**EGM_16297 – Vacuolar protein sorting-associated protein 33B, Macaca fascicularis**

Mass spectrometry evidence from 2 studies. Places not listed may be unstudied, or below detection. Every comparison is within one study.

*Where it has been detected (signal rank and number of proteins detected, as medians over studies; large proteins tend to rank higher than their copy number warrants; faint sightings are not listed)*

  spinal cord: rank 1900 of 5200 (1 study)
  cerebral cortex: rank 2000 of 5300 (1 study)
  liver: rank 2700 of 4300 (1 study)